Title: CD14 – Monocyte differentiation antigen CD14, Macaca mulatta

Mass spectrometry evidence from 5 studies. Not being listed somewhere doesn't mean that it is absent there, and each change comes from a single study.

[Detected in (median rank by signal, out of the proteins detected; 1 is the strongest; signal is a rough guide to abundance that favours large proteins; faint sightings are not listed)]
* cerebrospinal fluid	no. 66 of 750 (1 study)
* lung	no. 860 of 6200 (1 study)
* spleen	no. 950 of 6400 (1 study)
* seminal plasma	no. 490 of 1600 (1 study)
* thyroid gland	no. 2200 of 5000 (1 study)
* stomach	no. 2700 of 6600 (1 study)
* cecum	no. 2700 of 6500 (1 study)
* aortic arch	no. 2600 of 4800 (1 study)
* liver	no. 2700 of 4900 (1 study)
* femoral vein	no. 2300 of 3300 (1 study)
* kidney	no. 3100 of 5900 (1 study)
* skin of back	no. 3100 of 5300 (1 study)
* carotid artery	no. 2900 of 4500 (1 study)
* adrenal gland	no. 3700 of 7100 (1 study)
* uterus	no. 3200 of 4800 (1 study)
* thymus	no. 4100 of 6800 (1 study)
* pituitary gland	no. 4900 of 7200 (1 study)

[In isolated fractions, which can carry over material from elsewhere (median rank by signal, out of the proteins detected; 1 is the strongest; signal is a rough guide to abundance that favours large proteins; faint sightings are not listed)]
* amniotic fluid, depleted of abundant proteins	no. 200 of 1300 (1 study)

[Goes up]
* elderly (23-27 years) vs juvenile (3 years), in aortic arch of female rhesus macaques: 2.3-fold (n=4)
* rejection ongoing vs surviving non-rejected graft, in aqueous humor of rhesus macaques with porcine corneal xenografts: 2.2-fold (n=5)